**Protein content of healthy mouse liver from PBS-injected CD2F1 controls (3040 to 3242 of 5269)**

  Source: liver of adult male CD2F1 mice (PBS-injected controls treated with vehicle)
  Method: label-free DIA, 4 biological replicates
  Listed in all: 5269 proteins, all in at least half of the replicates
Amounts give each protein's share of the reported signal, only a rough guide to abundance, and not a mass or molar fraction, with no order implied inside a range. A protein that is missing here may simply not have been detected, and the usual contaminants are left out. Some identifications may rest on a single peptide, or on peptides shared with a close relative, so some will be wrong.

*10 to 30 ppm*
  Aak1 – AP2-associated protein kinase 1 [Q3UHJ0]
  Abca1 – Phospholipid-transporting ATPase ABCA1 [P41233]
  Abca8b – ABC-type organic anion transporter ABCA8B [Q8K440]
  Abcb8 – Mitochondrial potassium channel ATP-binding subunit [Q9CXJ4]
  Abcc12 – ATP-binding cassette sub-family C member 12 [Q80WJ6]
  Acsl3 – Fatty acid CoA ligase Acsl3 [Q9CZW4]
  Agmo – Alkylglycerol monooxygenase [Q8BS35]
  Ahcyl2 – Putative adenosylhomocysteinase 3 [Q68FL4]
  Ak1 – Adenylate kinase isoenzyme 1 [Q9R0Y5]
  Akt1s1 – Proline-rich AKT1 substrate 1 [Q9D1F4]
  Aldh3a1 – Aldehyde dehydrogenase, dimeric NADP-preferring [P47739]
  Ankfy1 – Rabankyrin-5 [Q810B6]
  Anp32e – Acidic leucine-rich nuclear phosphoprotein 32 family member E [P97822]
  Ap3s1 – AP-3 complex subunit sigma-1 [Q9DCR2]
  Apoc2 – Apolipoprotein C-II [Q05020]
  Arl8b – ADP-ribosylation factor-like protein 8B [Q9CQW2]
  Armt1 – Damage-control phosphatase ARMT1 [A6H630]
  Arpp19 – cAMP-regulated phosphoprotein 19 [P56212]
  Arsb – Arylsulfatase B [P50429]
  Ascc3 – Activating signal cointegrator 1 complex subunit 3 [E9PZJ8]
  Atp6v0c – V-type proton ATPase 16 kDa proteolipid subunit c [P63082]
  Atp6v1c1 – V-type proton ATPase subunit C 1 [Q9Z1G3]
  Atp7a – Copper-transporting ATPase 1 [Q64430]
  Atxn7l3b – Ataxin-7-like protein 3B [Q3UD01]
  Bcas3 – BCAS3 microtubule associated cell migration factor [Q8CCN5]
  Casp6 – Caspase-6 [O08738]
  Casp9 – Caspase-9 [Q8C3Q9]
  Ccz1 – Vacuolar fusion protein CCZ1 homolog [Q8C1Y8]
  Cd302 – CD302 antigen [Q9DCG2]
  Cdkn2aip – CDKN2A-interacting protein [Q8BI72]
  Cfd – Complement factor D [P03953]
  Cisd3 – CDGSH iron-sulfur domain-containing protein 3, mitochondrial [B1AR13]
  Cmc2 – COX assembly mitochondrial protein 2 homolog [Q8K199]
  Cmpk2 – UMP-CMP kinase 2, mitochondrial [Q3U5Q7]
  Cnp – 2',3'-cyclic-nucleotide 3'-phosphodiesterase [P16330]
  Coa6 – Cytochrome c oxidase assembly factor 6 homolog [Q8BGD8]
  Col15a1 – Collagen alpha-1(XV) chain [O35206]
  Col3a1 – Collagen alpha-1(III) chain [P08121]
  Commd8 – COMM domain-containing protein 8 [Q9CZG3]
  Coro1a – Coronin-1A [O89053]
  Ctbp1 – C-terminal-binding protein 1 [O88712]
  Cul5 – Cullin-5 [Q9D5V5]
  Dab2 – Disabled homolog 2 [P98078]
  Deptor – DEP domain-containing mTOR-interacting protein [Q570Y9]
  Dguok – Deoxyguanosine kinase, mitochondrial [Q9QX60]
  Dnaja4 – DnaJ homolog subfamily A member 4 [Q9JMC3]
  Dolpp1 – Dolichyldiphosphatase 1 [Q9JMF7]
  Dtymk – Thymidylate kinase [P97930]
  Eepd1 – Endonuclease/exonuclease/phosphatase family domain-containing protein 1 [Q3TGW2]
  Ehmt2 – Histone-lysine N-methyltransferase EHMT2 [Q9Z148]
  Ei24 – Etoposide-induced protein 2.4 [Q61070]
  Eif2b1 – Translation initiation factor eIF2B subunit alpha [Q99LC8]
  Elovl3 – Very long chain fatty acid elongase 3 [O35949]
  Enpp4 – Bis(5'-adenosyl)-triphosphatase enpp4 [Q8BTJ4]
  Epb42 – Protein 4.2 [P49222]
  Epn2 – Epsin-2 [Q8CHU3]
  Fam3c – Protein FAM3C [Q91VU0]
  Fam91a1 – Protein FAM91A1 [Q3UVG3]
  Farp1 – FERM, ARHGEF and pleckstrin domain-containing protein 1 [F8VPU2]
  Fcn1 – Ficolin-1 [O70165]
  Fhl1 – Four and a half LIM domains protein 1 [P97447]
  Focad – Focadhesin [A2AKG8]
  Gadd45gip1 – Large ribosomal subunit protein mL64 [Q9CR59]
  Galc – Galactocerebrosidase [P54818]
  Gca – Grancalcin [Q8VC88]
  Get4 – Golgi to ER traffic protein 4 homolog [Q9D1H7]
  Ggt5 – Glutathione hydrolase 5 proenzyme [Q9Z2A9]
  Golga4 – Golgin subfamily A member 4 [Q91VW5]
  Grb14 – Growth factor receptor-bound protein 14 [Q9JLM9]
  Gsta2 – Glutathione S-transferase A2 [P10648]
  Gyg1 – Glycogenin-1 [Q9R062]
  Hectd3 – E3 ubiquitin-protein ligase HECTD3 [Q3U487]
  Hmga1 – High mobility group protein HMG-I/HMG-Y [P17095]
  Ilf2 – Interleukin enhancer-binding factor 2 [Q9CXY6]
  Imp3 – U3 small nucleolar ribonucleoprotein protein IMP3 [Q921Y2]
  Inppl1 – Phosphatidylinositol 3,4,5-trisphosphate 5-phosphatase 2 [Q6P549]
  Ipo11 – Importin-11 [Q8K2V6]
  Itsn1 – Intersectin-1 [Q9Z0R4]
  Jagn1 – Protein jagunal homolog 1 [Q5XKN4]
  Larp7 – La-related protein 7 [Q05CL8]
  Lipt1 – Lipoyl amidotransferase LIPT1, mitochondrial [Q8VCM4]
  Lpin1 – Phosphatidate phosphatase LPIN1 [Q91ZP3]
  Lrrc40 – Leucine-rich repeat-containing protein 40 [Q9CRC8]
  Lrrfip2 – Leucine-rich repeat flightless-interacting protein 2 [Q91WK0]
  Lsm8 – U6 snRNA-associated Sm-like protein LSm8 [Q6ZWM4]
  Luc7l3 – Luc7-like protein 3 [Q5SUF2]
  Lzic – Protein LZIC [Q8K3C3]
  Macroh2a2 – Core histone macro-H2A.2 [Q8CCK0]
  Man2b2 – Epididymis-specific alpha-mannosidase [O54782]
  Maoa – Amine oxidase [flavin-containing] A [Q64133]
  Map2k4 – Dual specificity mitogen-activated protein kinase kinase 4 [P47809]
  Mipep – Mitochondrial intermediate peptidase [A6H611]
  Mrpl34 – Large ribosomal subunit protein bL34m [Q99N91]
  Mrpl44 – Large ribosomal subunit protein mL44 [Q9CY73]
  Mrps14 – Small ribosomal subunit protein uS14m [Q9CR88]
  Mrps17 – Small ribosomal subunit protein uS17m [Q9CQE3]
  Mrps18a – Large ribosomal subunit protein mL66 [Q99N85]
  Mrps22 – Small ribosomal subunit protein mS22 [Q9CXW2]
  Mrps24 – Small ribosomal subunit protein uS3m [Q9CQV5]
  Mtm1 – Myotubularin [Q9Z2C5]
  Mtus1 – Microtubule-associated tumor suppressor 1 homolog [Q5HZI1]
  Myo5b – Unconventional myosin-Vb [P21271]
  Nck1 – SH2/SH3 adapter protein Nck1 [Q99M51]
  Nhlrc2 – NHL repeat-containing protein 2 [Q8BZW8]
  Nhlrc3 – NHL repeat-containing protein 3 [Q8CCH2]
  Nln – Neurolysin, mitochondrial [Q91YP2]
  Nop2 – 28S rRNA (cytosine-C(5))-methyltransferase [Q922K7]
  Nrn1 – Neuritin [Q8CFV4]
  Nt5e – 5'-nucleotidase [Q61503]
  Nudcd3 – NudC domain-containing protein 3 [Q8R1N4]
  Nudt4 – Diphosphoinositol polyphosphate phosphohydrolase 2 [Q8R2U6]
  Nup98 – Nuclear pore complex protein Nup98-Nup96 [Q6PFD9]
  Odr4 – Protein odr-4 homolog [Q4PJX1]
  Paip1 – Polyadenylate-binding protein-interacting protein 1 [Q8VE62]
  Paip2 – Polyadenylate-binding protein-interacting protein 2 [Q9D6V8]
  Pcnp – PEST proteolytic signal-containing nuclear protein [Q6P8I4]
  Pdcd10 – Programmed cell death protein 10 [Q8VE70]
  Pemt – Phosphatidylethanolamine N-methyltransferase [Q61907]
  Pex3 – Peroxisomal biogenesis factor 3 [Q9QXY9]
  Pfdn5 – Prefoldin subunit 5 [Q9WU28]
  Pgghg – Protein-glucosylgalactosylhydroxylysine glucosidase [Q8BP56]
  Pi4ka – Phosphatidylinositol 4-kinase alpha [E9Q3L2]
  Pin1 – Peptidyl-prolyl cis-trans isomerase NIMA-interacting 1 [Q9QUR7]
  Pld4 – 5'-3' exonuclease PLD4 [Q8BG07]
  Pnkp – Bifunctional polynucleotide phosphatase/kinase [Q9JLV6]
  Polr1c – DNA-directed RNA polymerases I and III subunit RPAC1 [P52432]
  Polr2a – DNA-directed RNA polymerase II subunit RPB1 [P08775]
  Ppfibp2 – Liprin-beta-2 [O35711]
  Ppl – Periplakin [Q9R269]
  Ppp2r2d – Serine/threonine-protein phosphatase 2A 55 kDa regulatory subunit B delta isoform [Q925E7]
  Ppp2r5a – Serine/threonine-protein phosphatase 2A 56 kDa regulatory subunit alpha isoform [Q6PD03]
  Ppp4r2 – Serine/threonine-protein phosphatase 4 regulatory subunit 2 [Q0VGB7]
  Prorsd1 – Prolyl-tRNA synthetase associated domain-containing protein 1 [Q9D820]
  Prpf6 – Pre-mRNA-processing factor 6 [Q91YR7]
  Psmd10 – 26S proteasome non-ATPase regulatory subunit 10 [Q9Z2X2]
  Ptbp2 – Polypyrimidine tract-binding protein 2 [Q91Z31]
  Ptdss1 – Phosphatidylserine synthase 1 [Q99LH2]
  Ptgr1 – Prostaglandin reductase 1 [Q91YR9]
  Ptpra – Receptor-type tyrosine-protein phosphatase alpha [P18052]
  Purb – Transcriptional regulator protein Pur-beta [O35295]
  Pxn – Paxillin [Q8VI36]
  Ranbp3 – Ran-binding protein 3 [Q9CT10]
  Rbm15 – RNA-binding protein 15 [Q0VBL3]
  Rbm17 – Splicing factor 45 [Q8JZX4]
  Rcc2 – Protein RCC2 [Q8BK67]
  Rfc2 – Replication factor C subunit 2 [Q9WUK4]
  Rhebl1 – GTPase RhebL1 [Q9D8T3]
  Rhot1 – Mitochondrial Rho GTPase 1 [Q8BG51]
  Rmnd1 – Required for meiotic nuclear division protein 1 homolog [Q8CI78]
  Rragc – Ras-related GTP-binding protein C [Q99K70]
  Rwdd1 – RWD domain-containing protein 1 [Q9CQK7]
  S100a11 – Protein S100-A11 [P50543]
  Saa4 – Serum amyloid A-4 protein [P31532]
  Sap18 – Histone deacetylase complex subunit SAP18 [O55128]
  Sap30bp – SAP30-binding protein [Q02614]
  Scfd2 – Sec1 family domain-containing protein 2 [Q8BTY8]
  Scyl2 – SCY1-like protein 2 [Q8CFE4]
  Sdsl – Serine dehydratase-like [Q8R238]
  Sec62 – Translocation protein SEC62 [Q8BU14]
  Sema4c – Semaphorin-4C [Q64151]
  Sfxn3 – Sideroflexin-3 [Q91V61]
  Slc22a7 – Solute carrier family 22 member 7 [Q91WU2]
  Slc39a11 – Zinc transporter ZIP11 [Q8BWY7]
  Slc7a2 – Cationic amino acid transporter 2 [P18581]
  Smoc1 – SPARC-related modular calcium-binding protein 1 [Q8BLY1]
  Snap29 – Synaptosomal-associated protein 29 [Q9ERB0]
  Snf8 – Vacuolar-sorting protein SNF8 [Q9CZ28]
  Sntb2 – Beta-2-syntrophin [Q61235]
  Snx17 – Sorting nexin-17 [Q8BVL3]
  Spag9 – C-Jun-amino-terminal kinase-interacting protein 4 [Q58A65]
  Spart – Spartin [Q8R1X6]
  Stat4 – Signal transducer and activator of transcription 4 [P42228]
  Steap3 – Metalloreductase STEAP3 [Q8CI59]
  Strn4 – Striatin-4 [P58404]
  Stx2 – Syntaxin-2 [Q00262]
  Syap1 – Synapse-associated protein 1 [Q9D5V6]
  Taok3 – Serine/threonine-protein kinase TAO3 [Q8BYC6]
  Tatdn1 – Deoxyribonuclease TATDN1 [Q6P8M1]
  Tgfbi – Transforming growth factor-beta-induced protein ig-h3 [P82198]
  Themis – Protein THEMIS [Q8BGW0]
  Tial1 – Nucleolysin TIAR [P70318]
  Timmdc1 – Complex I assembly factor TIMMDC1, mitochondrial [Q8BUY5]
  Tmem186 – Transmembrane protein 186 [Q9CR76]
  Tmem258 – Dolichyl-diphosphooligosaccharide--protein glycosyltransferase subunit TMEM258 [P61166]
  Tmem41b – Transmembrane protein 41B [Q8K1A5]
  Tom1 – Target of Myb1 membrane trafficking protein [O88746]
  Top2b – DNA topoisomerase 2-beta [Q64511]
  Uap1l1 – UDP-N-acetylhexosamine pyrophosphorylase-like protein 1 [Q3TW96]
  Ugt1a7 – UDP-glucuronosyltransferase 1A7 [Q6ZQM8]
  Ugt2a1 – UDP-glucuronosyltransferase 2A1 [Q80X89]
  Unc119b – Protein unc-119 homolog B [Q8C4B4]
  Usp4 – Ubiquitin carboxyl-terminal hydrolase 4 [P35123]
  Vps26c – Vacuolar protein sorting-associated protein 26C [O35075]
  Vps28 – Vacuolar protein sorting-associated protein 28 homolog [Q9D1C8]
  Vps33a – Vacuolar protein sorting-associated protein 33A [Q9D2N9]
  Vps39 – Vam6/Vps39-like protein [Q8R5L3]
  Washc1 – WASH complex subunit 1 [Q8VDD8]
  Washc5 – WASH complex subunit 5 [Q8C2E7]
  Wdfy1 – WD repeat and FYVE domain-containing protein 1 [E9Q4P1]
  Xpo7 – Exportin-7 [Q9EPK7]
  Yes1 – Tyrosine-protein kinase Yes [Q04736]
  Ythdf3 – YTH domain-containing family protein 3 [Q8BYK6]
  Znrd2 – Protein ZNRD2 [P56873]